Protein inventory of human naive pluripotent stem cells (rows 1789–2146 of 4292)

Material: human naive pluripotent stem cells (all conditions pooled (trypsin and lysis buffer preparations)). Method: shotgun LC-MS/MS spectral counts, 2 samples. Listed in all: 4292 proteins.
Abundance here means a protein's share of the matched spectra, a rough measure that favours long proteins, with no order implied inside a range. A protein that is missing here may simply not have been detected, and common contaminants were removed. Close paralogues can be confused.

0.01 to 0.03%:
{"gene_name": "A0A0B4J2D5", "description": ""}
{"gene_name": "AAMP", "description": "Angio-associated migratory cell protein"}
{"gene_name": "ABCF3", "description": "ATP-binding cassette sub-family F member 3"}
{"gene_name": "ABRACL", "description": "Costars family protein ABRACL"}
{"gene_name": "ACAA1", "description": "3-ketoacyl-CoA thiolase, peroxisomal"}
{"gene_name": "ACADVL", "description": "Very long-chain specific acyl-CoA dehydrogenase, mitochondrial"}
{"gene_name": "ACTB", "description": "Actin, cytoplasmic 1"}
{"gene_name": "ADAM17", "description": "Disintegrin and metalloproteinase domain-containing protein 17"}
{"gene_name": "ADPRS", "description": "ADP-ribosylhydrolase ARH3"}
{"gene_name": "AGK", "description": "Acylglycerol kinase, mitochondrial"}
{"gene_name": "AKAP17A", "description": "A-kinase anchor protein 17A"}
{"gene_name": "ANK3", "description": "Ankyrin-3"}
{"gene_name": "ANKHD1", "description": "Ankyrin repeat and KH domain-containing protein 1"}
{"gene_name": "ANKRD28", "description": "Serine/threonine-protein phosphatase 6 regulatory ankyrin repeat subunit A"}
{"gene_name": "ANLN", "description": "Anillin"}
{"gene_name": "ANP32B", "description": "Acidic leucine-rich nuclear phosphoprotein 32 family member B"}
{"gene_name": "AP2A2", "description": "AP-2 complex subunit alpha-2"}
{"gene_name": "AP2M1", "description": "AP-2 complex subunit mu"}
{"gene_name": "APLP2", "description": "Amyloid beta precursor like protein 2"}
{"gene_name": "APMAP", "description": "Adipocyte plasma membrane-associated protein"}
{"gene_name": "AQR", "description": "RNA helicase aquarius"}
{"gene_name": "ARF3", "description": "ADP-ribosylation factor 3"}
{"gene_name": "ARFGAP2", "description": "ADP-ribosylation factor GTPase-activating protein 2"}
{"gene_name": "ARIH2", "description": "E3 ubiquitin-protein ligase ARIH2"}
{"gene_name": "ARPC3", "description": "Actin-related protein 2/3 complex subunit 3"}
{"gene_name": "ARPC5L", "description": "Actin-related protein 2/3 complex subunit 5-like protein"}
{"gene_name": "ATG5", "description": "Autophagy protein 5"}
{"gene_name": "ATP13A1", "description": "Endoplasmic reticulum transmembrane helix translocase"}
{"gene_name": "ATP1B1", "description": "Sodium/potassium-transporting ATPase subunit beta-1"}
{"gene_name": "ATP5F1D", "description": "ATP synthase F(1) complex subunit delta, mitochondrial"}
{"gene_name": "ATP6V0A1", "description": "V-type proton ATPase 116 kDa subunit a 1"}
{"gene_name": "ATP6V1C1", "description": "V-type proton ATPase subunit C 1"}
{"gene_name": "ATXN3", "description": "Ataxin-3"}
{"gene_name": "B4GALT4", "description": "Beta-1,4-galactosyltransferase 4"}
{"gene_name": "BABAM1", "description": "BRISC and BRCA1-A complex member 1"}
{"gene_name": "BANF1", "description": "Barrier-to-autointegration factor"}
{"gene_name": "BCAT1", "description": "Branched-chain-amino-acid aminotransferase, cytosolic"}
{"gene_name": "BPTF", "description": "Nucleosome-remodeling factor subunit BPTF"}
{"gene_name": "BRAT1", "description": "Integrator complex assembly factor BRAT1"}
{"gene_name": "BTAF1", "description": "TATA-binding protein-associated factor 172"}
{"gene_name": "C11orf54", "description": "Ester hydrolase C11orf54"}
{"gene_name": "CACNA2D2", "description": "Voltage-dependent calcium channel subunit alpha-2/delta-2"}
{"gene_name": "CAPN1", "description": "Calpain-1 catalytic subunit"}
{"gene_name": "CAV1", "description": "Caveolin-1"}
{"gene_name": "CBR1", "description": "Carbonyl reductase [NADPH] 1"}
{"gene_name": "CBX5", "description": "Chromobox protein homolog 5"}
{"gene_name": "CCDC25", "description": "Coiled-coil domain-containing protein 25"}
{"gene_name": "CCDC6", "description": "Coiled-coil domain-containing protein 6"}
{"gene_name": "CDK5RAP3", "description": "CDK5 regulatory subunit-associated protein 3"}
{"gene_name": "CELF1", "description": "CUGBP Elav-like family member 1"}
{"gene_name": "CHCHD4", "description": "Mitochondrial intermembrane space import and assembly protein 40"}
{"gene_name": "CHD8", "description": "Chromodomain-helicase-DNA-binding protein 8"}
{"gene_name": "CHMP5", "description": "Charged multivesicular body protein 5"}
{"gene_name": "CHTF18", "description": "Chromosome transmission fidelity protein 18 homolog"}
{"gene_name": "CHTOP", "description": "Chromatin target of PRMT1 protein"}
{"gene_name": "CKAP2", "description": "Cytoskeleton-associated protein 2"}
{"gene_name": "CLTB", "description": "Clathrin light chain B"}
{"gene_name": "CNOT3", "description": "CCR4-NOT transcription complex subunit 3"}
{"gene_name": "COASY", "description": "Bifunctional coenzyme A synthase"}
{"gene_name": "COPG2", "description": "Coatomer subunit gamma-2"}
{"gene_name": "CPS1", "description": "Carbamoyl-phosphate synthase [ammonia], mitochondrial"}
{"gene_name": "CPSF3", "description": "Cleavage and polyadenylation specificity factor subunit 3"}
{"gene_name": "CPSF4", "description": "Cleavage and polyadenylation specificity factor subunit 4"}
{"gene_name": "CRNKL1", "description": "Crooked neck-like protein 1"}
{"gene_name": "CSRP1", "description": "Cysteine and glycine-rich protein 1"}
{"gene_name": "CUL3", "description": "Cullin-3"}
{"gene_name": "CUTA", "description": "Protein CutA"}
{"gene_name": "CWF19L1", "description": "CWF19-like protein 1"}
{"gene_name": "CYFIP1", "description": "Cytoplasmic FMR1-interacting protein 1"}
{"gene_name": "CYP2S1", "description": "Cytochrome P450 2S1"}
{"gene_name": "DAP3", "description": "Small ribosomal subunit protein mS29"}
{"gene_name": "DBT", "description": "Lipoamide acyltransferase component of branched-chain alpha-keto acid dehydrogenase complex, mitochondrial"}
{"gene_name": "DCXR", "description": "L-xylulose reductase"}
{"gene_name": "DEGS1", "description": "Sphingolipid delta(4)-desaturase DES1"}
{"gene_name": "DHCR7", "description": "7-dehydrocholesterol reductase"}
{"gene_name": "DHX37", "description": "Probable ATP-dependent RNA helicase DHX37"}
{"gene_name": "DMAP1", "description": "DNA methyltransferase 1-associated protein 1"}
{"gene_name": "DPP9", "description": "Dipeptidyl peptidase 9"}
{"gene_name": "DPYSL3", "description": "Dihydropyrimidinase-related protein 3"}
{"gene_name": "DYNLRB1", "description": "Dynein light chain roadblock-type 1"}
{"gene_name": "EBNA1BP2", "description": "Probable rRNA-processing protein EBP2"}
{"gene_name": "EDF1", "description": "Endothelial differentiation-related factor 1"}
{"gene_name": "EHMT1", "description": "Histone-lysine N-methyltransferase EHMT1"}
{"gene_name": "EIF2B2", "description": "Translation initiation factor eIF2B subunit beta"}
{"gene_name": "EIF4EBP2", "description": "Eukaryotic translation initiation factor 4E-binding protein 2"}
{"gene_name": "EMC1", "description": "ER membrane protein complex subunit 1"}
{"gene_name": "EMC2", "description": "ER membrane protein complex subunit 2"}
{"gene_name": "EMD", "description": "Emerin"}
{"gene_name": "ENAH", "description": "Protein enabled homolog"}
{"gene_name": "EPN1", "description": "Epsin-1"}
{"gene_name": "ERCC6L", "description": "DNA excision repair protein ERCC-6-like"}
{"gene_name": "ERVH48-1", "description": "Suppressyn"}
{"gene_name": "ESYT2", "description": "Extended synaptotagmin-2"}
{"gene_name": "ETFB", "description": "Electron transfer flavoprotein subunit beta"}
{"gene_name": "EXOSC3", "description": "Exosome complex component RRP40"}
{"gene_name": "EXOSC7", "description": "Exosome complex component RRP42"}
{"gene_name": "FAF1", "description": "FAS-associated factor 1"}
{"gene_name": "FAM169A", "description": "Soluble lamin-associated protein of 75 kDa"}
{"gene_name": "FAM50A", "description": "Protein FAM50A"}
{"gene_name": "FASTKD5", "description": "FAST kinase domain-containing protein 5, mitochondrial"}
{"gene_name": "FERMT2", "description": "Fermitin family homolog 2"}
{"gene_name": "FTL", "description": "Ferritin light chain"}
{"gene_name": "GABPA", "description": "GA-binding protein alpha chain"}
{"gene_name": "GALK1", "description": "Galactokinase"}
{"gene_name": "GATD3", "description": "Glutamine amidotransferase-like class 1 domain-containing protein 3, mitochondrial"}
{"gene_name": "GDPD1", "description": "Lysophospholipase D GDPD1"}
{"gene_name": "GINS3", "description": "DNA replication complex GINS protein PSF3"}
{"gene_name": "GIPC1", "description": "PDZ domain-containing protein GIPC1"}
{"gene_name": "GLRX5", "description": "Glutaredoxin-related protein 5, mitochondrial"}
{"gene_name": "GLYR1", "description": "Cytokine-like nuclear factor N-PAC"}
{"gene_name": "GMFB", "description": "Glia maturation factor beta"}
{"gene_name": "GMPPA", "description": "Mannose-1-phosphate guanylyltransferase regulatory subunit alpha"}
{"gene_name": "GNL3L", "description": "Guanine nucleotide-binding protein-like 3-like protein"}
{"gene_name": "GOLM1", "description": "Golgi membrane protein 1"}
{"gene_name": "GOLPH3", "description": "Golgi phosphoprotein 3"}
{"gene_name": "GON7", "description": "EKC/KEOPS complex subunit GON7"}
{"gene_name": "GOPC", "description": "Golgi-associated PDZ and coiled-coil motif-containing protein"}
{"gene_name": "GPATCH4", "description": "G patch domain-containing protein 4"}
{"gene_name": "GPX2", "description": "Glutathione peroxidase 2"}
{"gene_name": "GRHPR", "description": "Glyoxylate reductase/hydroxypyruvate reductase"}
{"gene_name": "GTF2F2", "description": "General transcription factor IIF subunit 2"}
{"gene_name": "HDAC1", "description": "Histone deacetylase 1"}
{"gene_name": "HDGFL2", "description": "Hepatoma-derived growth factor-related protein 2"}
{"gene_name": "HEXB", "description": "Beta-hexosaminidase subunit beta"}
{"gene_name": "HLTF", "description": "Helicase-like transcription factor"}
{"gene_name": "HNRNPLL", "description": "Heterogeneous nuclear ribonucleoprotein L-like"}
{"gene_name": "HOOK3", "description": "Protein Hook homolog 3"}
{"gene_name": "HSDL2", "description": "Hydroxysteroid dehydrogenase-like protein 2"}
{"gene_name": "IDH3G", "description": "Isocitrate dehydrogenase [NAD] subunit gamma, mitochondrial"}
{"gene_name": "INSR", "description": "Insulin receptor"}
{"gene_name": "IPMK", "description": "Inositol polyphosphate multikinase"}
{"gene_name": "ITM2C", "description": "Integral membrane protein 2C"}
{"gene_name": "ITPR3", "description": "Inositol 1,4,5-trisphosphate-gated calcium channel ITPR3"}
{"gene_name": "KAT7", "description": "Histone acetyltransferase KAT7"}
{"gene_name": "KIF15", "description": "Kinesin-like protein KIF15"}
{"gene_name": "KIF22", "description": "Kinesin-like protein KIF22"}
{"gene_name": "KMT2C", "description": "Histone-lysine N-methyltransferase 2C"}
{"gene_name": "KRR1", "description": "KRR1 small subunit processome component homolog"}
{"gene_name": "KTI12", "description": "Protein KTI12 homolog"}
{"gene_name": "LAMP1", "description": "Lysosome-associated membrane glycoprotein 1"}
{"gene_name": "LEMD2", "description": "LEM domain-containing protein 2"}
{"gene_name": "LGALS3", "description": "Galectin-3"}
{"gene_name": "LPIN1", "description": "Phosphatidate phosphatase LPIN1"}
{"gene_name": "LSM2", "description": "U6 snRNA-associated Sm-like protein LSm2"}
{"gene_name": "LSM4", "description": "U6 snRNA-associated Sm-like protein LSm4"}
{"gene_name": "LSS", "description": "Lanosterol synthase"}
{"gene_name": "LTV1", "description": "Protein LTV1 homolog"}
{"gene_name": "LYPLA1", "description": "Acyl-protein thioesterase 1"}
{"gene_name": "LYRM7", "description": "Complex III assembly factor LYRM7"}
{"gene_name": "M6PR", "description": "Cation-dependent mannose-6-phosphate receptor"}
{"gene_name": "MAP1A", "description": "Microtubule-associated protein 1A"}
{"gene_name": "MESD", "description": "LRP chaperone MESD"}
{"gene_name": "MFAP1", "description": "Microfibrillar-associated protein 1"}
{"gene_name": "MPRIP", "description": "Myosin phosphatase Rho-interacting protein"}
{"gene_name": "MRPL14", "description": "Large ribosomal subunit protein uL14m"}
{"gene_name": "MRPL38", "description": "Large ribosomal subunit protein mL38"}
{"gene_name": "MRPL4", "description": "Large ribosomal subunit protein uL4m"}
{"gene_name": "MRPL44", "description": "Large ribosomal subunit protein mL44"}
{"gene_name": "MRPL58", "description": "Large ribosomal subunit protein mL62"}
{"gene_name": "MRPL9", "description": "Large ribosomal subunit protein bL9m"}
{"gene_name": "MRPS18B", "description": "Small ribosomal subunit protein mS40"}
{"gene_name": "MRPS2", "description": "Small ribosomal subunit protein uS2m"}
{"gene_name": "MRPS27", "description": "Small ribosomal subunit protein mS27"}
{"gene_name": "MTAP", "description": "S-methyl-5'-thioadenosine phosphorylase"}
{"gene_name": "MTIF2", "description": "Translation initiation factor IF-2, mitochondrial"}
{"gene_name": "MYO1C", "description": "Unconventional myosin-Ic"}
{"gene_name": "MYO1E", "description": "Unconventional myosin-Ie"}
{"gene_name": "MYOF", "description": "Myoferlin"}
{"gene_name": "NAA25", "description": "N-alpha-acetyltransferase 25, NatB auxiliary subunit"}
{"gene_name": "NDUFA4", "description": "Cytochrome c oxidase subunit NDUFA4"}
{"gene_name": "NDUFA5", "description": "NADH dehydrogenase [ubiquinone] 1 alpha subcomplex subunit 5"}
{"gene_name": "NDUFA6", "description": "NADH dehydrogenase [ubiquinone] 1 alpha subcomplex subunit 6"}
{"gene_name": "NDUFAF7", "description": "Protein arginine methyltransferase NDUFAF7, mitochondrial"}
{"gene_name": "NDUFB8", "description": "NADH dehydrogenase [ubiquinone] 1 beta subcomplex subunit 8, mitochondrial"}
{"gene_name": "NDUFV2", "description": "NADH dehydrogenase [ubiquinone] flavoprotein 2, mitochondrial"}
{"gene_name": "NELFCD", "description": "Negative elongation factor C/D"}
{"gene_name": "NFXL1", "description": "NF-X1-type zinc finger protein NFXL1"}
{"gene_name": "NGDN", "description": "Neuroguidin"}
{"gene_name": "NHERF2", "description": "Na(+)/H(+) exchange regulatory cofactor NHE-RF2"}
{"gene_name": "NHP2", "description": "H/ACA ribonucleoprotein complex subunit 2"}
{"gene_name": "NIBAN2", "description": "Protein Niban 2"}
{"gene_name": "NIPBL", "description": "Nipped-B-like protein"}
{"gene_name": "NOA1", "description": "Nitric oxide-associated protein 1"}
{"gene_name": "NOC3L", "description": "Nucleolar complex protein 3 homolog"}
{"gene_name": "NOC4L", "description": "Nucleolar complex protein 4 homolog"}
{"gene_name": "NOL10", "description": "Nucleolar protein 10"}
{"gene_name": "NOL11", "description": "Nucleolar protein 11"}
{"gene_name": "NSUN5", "description": "28S rRNA (cytosine-C(5))-methyltransferase"}
{"gene_name": "NUBP1", "description": "Cytosolic Fe-S cluster assembly factor NUBP1"}
{"gene_name": "NUDCD2", "description": "NudC domain-containing protein 2"}
{"gene_name": "NUDT15", "description": "Nucleotide triphosphate diphosphatase NUDT15"}
{"gene_name": "NUDT21", "description": "Cleavage and polyadenylation specificity factor subunit 5"}
{"gene_name": "NUDT9", "description": "ADP-ribose pyrophosphatase, mitochondrial"}
{"gene_name": "NUP43", "description": "Nucleoporin Nup43"}
{"gene_name": "NXF1", "description": "Nuclear RNA export factor 1"}
{"gene_name": "OCIAD1", "description": "OCIA domain-containing protein 1"}
{"gene_name": "ORC1", "description": "Origin recognition complex subunit 1"}
{"gene_name": "ORC3", "description": "Origin recognition complex subunit 3"}
{"gene_name": "OTUD4", "description": "OTU domain-containing protein 4"}
{"gene_name": "PAK1", "description": "Serine/threonine-protein kinase PAK 1"}
{"gene_name": "PALS2", "description": "Protein PALS2"}
{"gene_name": "PAPSS1", "description": "Bifunctional 3'-phosphoadenosine 5'-phosphosulfate synthase 1"}
{"gene_name": "PAPSS2", "description": "Bifunctional 3'-phosphoadenosine 5'-phosphosulfate synthase 2"}
{"gene_name": "PBDC1", "description": "Protein PBDC1"}
{"gene_name": "PBRM1", "description": "Protein polybromo-1"}
{"gene_name": "PCCA", "description": "Propionyl-CoA carboxylase alpha chain, mitochondrial"}
{"gene_name": "PDCD6", "description": "Programmed cell death protein 6"}
{"gene_name": "PDE12", "description": "2',5'-phosphodiesterase 12"}
{"gene_name": "PDHX", "description": "Pyruvate dehydrogenase protein X component, mitochondrial"}
{"gene_name": "PGP", "description": "Glycerol-3-phosphate phosphatase"}
{"gene_name": "PGRMC1", "description": "Membrane-associated progesterone receptor component 1"}
{"gene_name": "PIP4K2C", "description": "Phosphatidylinositol 5-phosphate 4-kinase type-2 gamma"}
{"gene_name": "PLCB3", "description": "1-phosphatidylinositol 4,5-bisphosphate phosphodiesterase beta-3"}
{"gene_name": "PLCG1", "description": "1-phosphatidylinositol 4,5-bisphosphate phosphodiesterase gamma-1"}
{"gene_name": "PLIN2", "description": "Perilipin-2"}
{"gene_name": "POLD2", "description": "DNA polymerase delta subunit 2"}
{"gene_name": "POLE", "description": "DNA polymerase epsilon catalytic subunit A"}
{"gene_name": "POLR1B", "description": "DNA-directed RNA polymerase I subunit RPA2"}
{"gene_name": "POLR1F", "description": "DNA-directed RNA polymerase I subunit RPA43"}
{"gene_name": "POLR2C", "description": "DNA-directed RNA polymerase II subunit RPB3"}
{"gene_name": "POU5F1", "description": "POU domain, class 5, transcription factor 1"}
{"gene_name": "PPAN", "description": "Suppressor of SWI4 1 homolog"}
{"gene_name": "PPFIA1", "description": "Liprin-alpha-1"}
{"gene_name": "PPIE", "description": "Peptidyl-prolyl cis-trans isomerase E"}
{"gene_name": "PPIL4", "description": "Peptidyl-prolyl cis-trans isomerase-like 4"}
{"gene_name": "PPIP5K2", "description": "Inositol hexakisphosphate and diphosphoinositol-pentakisphosphate kinase 2"}
{"gene_name": "PPM1A", "description": "Protein phosphatase 1A"}
{"gene_name": "PPP1R14B", "description": "Protein phosphatase 1 regulatory subunit 14B"}
{"gene_name": "PRMT3", "description": "Protein arginine N-methyltransferase 3"}
{"gene_name": "PRPF31", "description": "U4/U6 small nuclear ribonucleoprotein Prp31"}
{"gene_name": "PRPSAP2", "description": "Phosphoribosyl pyrophosphate synthase-associated protein 2"}
{"gene_name": "PSMB6", "description": "Proteasome subunit beta type-6"}
{"gene_name": "PTBP3", "description": "Polypyrimidine tract-binding protein 3"}
{"gene_name": "PTGES2", "description": "Prostaglandin E synthase 2"}
{"gene_name": "PTGR1", "description": "Prostaglandin reductase 1"}
{"gene_name": "RAB11FIP1", "description": "Rab11 family-interacting protein 1"}
{"gene_name": "RAB2A", "description": "Ras-related protein Rab-2A"}
{"gene_name": "RAB35", "description": "Ras-related protein Rab-35"}
{"gene_name": "RAB3B", "description": "Ras-related protein Rab-3B"}
{"gene_name": "RAB9A", "description": "Ras-related protein Rab-9A"}
{"gene_name": "RAC1", "description": "Ras-related C3 botulinum toxin substrate 1"}
{"gene_name": "RACGAP1", "description": "Rac GTPase-activating protein 1"}
{"gene_name": "RAP1B", "description": "Ras-related protein Rap-1b"}
{"gene_name": "RAP2B", "description": "Ras-related protein Rap-2b"}
{"gene_name": "RBM34", "description": "RNA-binding protein 34"}
{"gene_name": "RBM47", "description": "RNA-binding protein 47"}
{"gene_name": "RBM4B", "description": "RNA-binding protein 4B"}
{"gene_name": "RBM5", "description": "RNA-binding protein 5"}
{"gene_name": "RDH11", "description": "Retinol dehydrogenase 11"}
{"gene_name": "RECQL", "description": "ATP-dependent DNA helicase Q1"}
{"gene_name": "RESF1", "description": "Retroelement silencing factor 1"}
{"gene_name": "RFC3", "description": "Replication factor C subunit 3"}
{"gene_name": "RFC4", "description": "Replication factor C subunit 4"}
{"gene_name": "RGS10", "description": "Regulator of G-protein signaling 10"}
{"gene_name": "RHOG", "description": "Rho-related GTP-binding protein RhoG"}
{"gene_name": "RO60", "description": "RNA-binding protein RO60"}
{"gene_name": "RPL26", "description": "Large ribosomal subunit protein uL24"}
{"gene_name": "RPL26L1", "description": "Ribosomal protein uL24-like"}
{"gene_name": "RPL35A", "description": "Large ribosomal subunit protein eL33"}
{"gene_name": "RPL7L1", "description": "Ribosomal protein uL30-like"}
{"gene_name": "RPLP1", "description": "Large ribosomal subunit protein P1"}
{"gene_name": "RPRD2", "description": "Regulation of nuclear pre-mRNA domain-containing protein 2"}
{"gene_name": "RPS16", "description": "Small ribosomal subunit protein uS9"}
{"gene_name": "RPS25", "description": "Small ribosomal subunit protein eS25"}
{"gene_name": "RRP15", "description": "RRP15-like protein"}
{"gene_name": "RRP8", "description": "Ribosomal RNA-processing protein 8"}
{"gene_name": "RTN3", "description": "Reticulon-3"}
{"gene_name": "SAP18", "description": "Histone deacetylase complex subunit SAP18"}
{"gene_name": "SAP30BP", "description": "SAP30-binding protein"}
{"gene_name": "SBDS", "description": "Ribosome maturation protein SBDS"}
{"gene_name": "SDAD1", "description": "Protein SDA1 homolog"}
{"gene_name": "SDCBP", "description": "Syntenin-1"}
{"gene_name": "SEC24B", "description": "Protein transport protein Sec24B"}
{"gene_name": "SEC61A1", "description": "Protein transport protein Sec61 subunit alpha isoform 1"}
{"gene_name": "SEC61G", "description": "Protein transport protein Sec61 subunit gamma"}
{"gene_name": "SH2D4A", "description": "SH2 domain-containing protein 4A"}
{"gene_name": "SH3GL1", "description": "Endophilin-A2"}
{"gene_name": "SKA3", "description": "Spindle and kinetochore-associated protein 3"}
{"gene_name": "SLC1A5", "description": "Neutral amino acid transporter B(0)"}
{"gene_name": "SLC25A11", "description": "Mitochondrial 2-oxoglutarate/malate carrier protein"}
{"gene_name": "SLC25A3", "description": "Solute carrier family 25 member 3"}
{"gene_name": "SLC2A1", "description": "Solute carrier family 2, facilitated glucose transporter member 1"}
{"gene_name": "SLC9A1", "description": "Sodium/hydrogen exchanger 1"}
{"gene_name": "SMG1", "description": "Serine/threonine-protein kinase SMG1"}
{"gene_name": "SMG8", "description": "Nonsense-mediated mRNA decay factor SMG8"}
{"gene_name": "SMN1", "description": "Survival motor neuron protein"}
{"gene_name": "SMNDC1", "description": "Survival of motor neuron-related-splicing factor 30"}
{"gene_name": "SMPD4", "description": "Sphingomyelin phosphodiesterase 4"}
{"gene_name": "SMU1", "description": "WD40 repeat-containing protein SMU1"}
{"gene_name": "SNRPF", "description": "Small nuclear ribonucleoprotein F"}
{"gene_name": "SNX8", "description": "Sorting nexin-8"}
{"gene_name": "SPAG7", "description": "Sperm-associated antigen 7"}
{"gene_name": "SPART", "description": "Spartin"}
{"gene_name": "SRI", "description": "Sorcin"}
{"gene_name": "SRP14", "description": "Signal recognition particle 14 kDa protein"}
{"gene_name": "SRPK2", "description": "SRSF protein kinase 2"}
{"gene_name": "SRSF9", "description": "Serine/arginine-rich splicing factor 9"}
{"gene_name": "SSU72", "description": "RNA polymerase II subunit A C-terminal domain phosphatase SSU72"}
{"gene_name": "STAM2", "description": "Signal transducing adapter molecule 2"}
{"gene_name": "STT3A", "description": "Dolichyl-diphosphooligosaccharide--protein glycosyltransferase subunit STT3A"}
{"gene_name": "SUB1", "description": "Activated RNA polymerase II transcriptional coactivator p15"}
{"gene_name": "SUGP2", "description": "SURP and G-patch domain-containing protein 2"}
{"gene_name": "SUMO1", "description": "Small ubiquitin-related modifier 1"}
{"gene_name": "SURF4", "description": "Surfeit locus protein 4"}
{"gene_name": "SURF6", "description": "Surfeit locus protein 6"}
{"gene_name": "TBK1", "description": "Serine/threonine-protein kinase TBK1"}
{"gene_name": "TECR", "description": "Very-long-chain enoyl-CoA reductase"}
{"gene_name": "THOC1", "description": "THO complex subunit 1"}
{"gene_name": "TIA1", "description": "Cytotoxic granule associated RNA binding protein TIA1"}
{"gene_name": "TIPRL", "description": "TIP41-like protein"}
{"gene_name": "TM9SF1", "description": "Transmembrane 9 superfamily member 1"}
{"gene_name": "TM9SF4", "description": "Transmembrane 9 superfamily member 4"}
{"gene_name": "TMA16", "description": "Translation machinery-associated protein 16"}
{"gene_name": "TMED5", "description": "Transmembrane emp24 domain-containing protein 5"}
{"gene_name": "TMED7", "description": "Transmembrane emp24 domain-containing protein 7"}
{"gene_name": "TMED9", "description": "Transmembrane emp24 domain-containing protein 9"}
{"gene_name": "TMEM205", "description": "Transmembrane protein 205"}
{"gene_name": "TMEM41B", "description": "Transmembrane protein 41B"}
{"gene_name": "TMTC3", "description": "Protein O-mannosyl-transferase TMTC3"}
{"gene_name": "TMX3", "description": "Protein disulfide-isomerase TMX3"}
{"gene_name": "TNKS2", "description": "Poly [ADP-ribose] polymerase tankyrase-2"}
{"gene_name": "TPM2", "description": "Tropomyosin beta chain"}
{"gene_name": "TRIM26", "description": "Tripartite motif-containing protein 26"}
{"gene_name": "TRIP6", "description": "Thyroid receptor-interacting protein 6"}
{"gene_name": "TRMT1L", "description": "tRNA (guanine(27)-N(2))-dimethyltransferase"}
{"gene_name": "TSNAX", "description": "Translin-associated protein X"}
{"gene_name": "TTF1", "description": "Transcription termination factor 1"}
{"gene_name": "TXN2", "description": "Thioredoxin, mitochondrial"}
{"gene_name": "UBE2C", "description": "Ubiquitin-conjugating enzyme E2 C"}
{"gene_name": "UBE2I", "description": "SUMO-conjugating enzyme UBC9"}
{"gene_name": "UBE3A", "description": "Ubiquitin-protein ligase E3A"}
{"gene_name": "UBQLN4", "description": "Ubiquilin-4"}
{"gene_name": "UBR1", "description": "E3 ubiquitin-protein ligase UBR1"}
{"gene_name": "UBXN1", "description": "UBX domain-containing protein 1"}
{"gene_name": "UCHL1", "description": "Ubiquitin carboxyl-terminal hydrolase isozyme L1"}
{"gene_name": "UFD1", "description": "Ubiquitin recognition factor in ER-associated degradation protein 1"}
{"gene_name": "UFL1", "description": "E3 UFM1-protein ligase 1"}
{"gene_name": "UQCRB", "description": "Cytochrome b-c1 complex subunit 7"}
{"gene_name": "USP11", "description": "Ubiquitin carboxyl-terminal hydrolase 11"}
{"gene_name": "UTP18", "description": "U3 small nucleolar RNA-associated protein 18 homolog"}
{"gene_name": "UTP4", "description": "U3 small nucleolar RNA-associated protein 4 homolog"}
{"gene_name": "VCPIP1", "description": "Deubiquitinating protein VCPIP1"}
{"gene_name": "VPS29", "description": "Vacuolar protein sorting-associated protein 29"}
{"gene_name": "WASHC4", "description": "WASH complex subunit 4"}
{"gene_name": "WBP11", "description": "WW domain-binding protein 11"}
{"gene_name": "WDR70", "description": "WD repeat-containing protein 70"}
{"gene_name": "WDR75", "description": "WD repeat-containing protein 75"}
{"gene_name": "YAP1", "description": "Transcriptional coactivator YAP1"}
{"gene_name": "YJU2", "description": "Splicing factor YJU2"}
{"gene_name": "YKT6", "description": "Synaptobrevin homolog YKT6"}
{"gene_name": "YLPM1", "description": "YLP motif-containing protein 1"}
{"gene_name": "ZC3H15", "description": "Zinc finger CCCH domain-containing protein 15"}
{"gene_name": "ZC3H18", "description": "Zinc finger CCCH domain-containing protein 18"}
{"gene_name": "ZC3H4", "description": "Zinc finger CCCH domain-containing protein 4"}
{"gene_name": "ZNF207", "description": "BUB3-interacting and GLEBS motif-containing protein ZNF207"}
{"gene_name": "ZNF729", "description": "Zinc finger protein 729"}
{"gene_name": "ZNRD2", "description": "Protein ZNRD2"}
{"gene_name": "ZYX", "description": "Zyxin"}